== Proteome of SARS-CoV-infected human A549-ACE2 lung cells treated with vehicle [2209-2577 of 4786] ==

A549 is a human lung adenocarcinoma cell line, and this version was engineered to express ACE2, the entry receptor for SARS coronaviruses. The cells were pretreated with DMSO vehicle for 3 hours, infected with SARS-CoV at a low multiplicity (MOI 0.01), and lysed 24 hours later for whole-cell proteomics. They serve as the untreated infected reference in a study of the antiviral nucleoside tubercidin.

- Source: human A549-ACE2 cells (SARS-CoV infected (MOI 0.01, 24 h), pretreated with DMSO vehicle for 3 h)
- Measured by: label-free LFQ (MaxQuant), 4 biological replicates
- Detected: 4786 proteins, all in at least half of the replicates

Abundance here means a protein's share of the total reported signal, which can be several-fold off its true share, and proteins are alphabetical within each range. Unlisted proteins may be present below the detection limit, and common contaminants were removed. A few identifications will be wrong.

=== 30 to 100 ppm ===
AATF; ACE2; ACSL1; ADISSP; AKR7A2; ALDH4A1; ALDH5A1; ARFGEF2; ARHGEF7; ATAD1; ATL2; ATP6V0A1; BABAM1; BACC1; BAIAP2; BID; BRD4; BRI3BP; BUD31; C11orf54; CARS2.
CASP8; CDK11B; CFDP1; CHCHD2/CHCHD2P9; CHERP; CKS1B; CLASP1; CMBL; COPG2; COPS8; CORO7; CSTF3; CTR9; CTSC; CUTA; CWF19L1; CYP24A1; DDX47; DIS3; DPP9; DPY30.
ECI2; EMC8; ENY2; EPS8; ERCC6L; EXOSC4; FADS1; FAM162A; FAR1; FDX1; FKBP15; FN1; FOXK1; FTL; FYCO1; GATAD2B; GMPPB; GNA13; GOLM1; GOLPH3; GOPC.
HCCS; HERC4; HOOK3; HSD17B11; IPO11; IRGQ; ISYNA1; KIFC3; KNTC1; KPNA1; LAMTOR1; LIG3; LIMA1; LIMD1; LIMS1; LPCAT1; LSM8; LUC7L; MAP2K6; MCFD2; MCMBP.
MCU; MELTF; MICOS13; MICU1; MIX23; MPHOSPH10; MRPL17; MRPL38; MRPL43; MRPL44; MRPS2; MRPS31; MTOR; MTPAP; NCOA4; NDUFA6; NDUFAF2; NDUFB3; NDUFC2; NDUFS5; NEK9.
NEMF; NFU1; NIT1; NRBP1; NUMB; NUP62; OXLD1; P4HA1; PADI2; PAF1; PAFAH1B2; PAK4; PALS2; PAXX; PCYT1A; PDE12; PDLIM7; PEF1; PEX19; PGM2; PI4K2A.
POLR1A; POLR1E; POLR2H; PPAN; PPM1A; PPP1CC; PPP1R14B; PPP1R7; PPP3R1; PPP4R1; PRKRA; PRPSAP2; PTPRJ; PUM1; RAB32; RAB34; RAB5B; RABL6; RBM15; RGS10; RHPN2.
RNF14; RNF40; RPA3; RPE; RPRD1B; RPRD2; RRP15; RRP8; SAFB2; SCAF4; SDC1; SEL1L; SEPTIN8; SERPINB9; SLC25A10; SLC29A1; SLC35F6; SLC4A1AP; SMAD2; SMARCC1; SNRNP40.
SNX17; SNX3; SPIN1; SPTLC1; STAMBP; STAU2; STRN; TBC1D15; TBC1D5; TESC; THUMPD3; TM9SF2; TOMM5; TRAM1; TSR1; UACA; UAP1L1; UBE2C; UBE3A; UBFD1; UBXN4.
UTP15; UTP3; VPS28; VPS4B; VTI1B; WASH3P/WASH2P/WASHC1/…; WDHD1; WDR18; WTAP; XRCC1; YTHDC2; ZC3H11A; ZC3H4.

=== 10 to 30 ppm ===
AACS; AARSD1; AASDHPPT; ABR; ABRACL; ABRAXAS2; AKAP1; AKAP8; ANKFY1; APPL1; ARFIP1; ARHGAP17; ARID1A; ARPC5L; ARPIN; ATG7; CAP2; CBX8; CC2D1A.
CCDC93; CCNK; CD276; CD38; CENPV; CEP170; CERS2; CHMP1A; CHMP3; CIP2A; CISD2; CLEC16A; CLPP; CMSS1; CNOT3; CNOT9; COMMD4; COMMD9; COPS7A.
CRKL; CSTF1; CTBP1; CTNNBL1; DCPS; DCTN4; DCUN1D1; DDB2; DERA; DOCK5; DUSP23; EIF2B1; EMG1; EPDR1; ERC1; F11R; FAM83H; FLYWCH2; FTO.
GCC2; GFPT2; GNA11; GNL2; GNL3L; GPATCH4; GRN; GSK3B; GTF2F1; GTPBP10; HDAC1; HGH1; HIP1; HMCN1; HNRNPLL; IAH1; IFIT5; IRF2BP1; ITM2B.
KIFBP; LAMTOR5; LARP7; LDLR; LXN; MAP2K4; MEPCE; METTL13; METTL3; MLYCD; MORF4L2; MRPL18; MRPL24; MRPL54; MRPS18B; MRPS28; MRPS5; MYO15B; NDRG3.
NDUFA13; NDUFAB1; NDUFAF7; NDUFS8; NEDD4; NFIC; NIF3L1; NPTN; NUP54; NXF1; OSGEP; PELO; PFKL; PKN1; POMP; PPCS; PPP1R8; PSMG1; QSOX2.
RAB3GAP1; RBCK1; RBX1; RFC1; RHOC; RIF1; RIOX2; RNMT; RNPS1; SCCPDH; SDSL; SEPTIN10; SH3GLB1; SH3PXD2B; SIN3A; SLC35A4; SLC35B2; SLC7A11; SNRPD1.
SNX27; SPAG5; SRPRA; SRSF5; STAM2; STXBP1; STXBP3; SUGP2; SUN1; SVIL; TERF2IP; TEX10; THOC3; THOC6; TIMM21; TIMM8B; TMEM165; TMEM33; TOMM7.
TRUB1; TSC22D1; TUBGCP3; UBE2V2; UCHL3; USP47; USP8; VCPIP1; VMP1; WASHC3; WASHC5; WDR36; WDR74; XRCC4; ZFP91.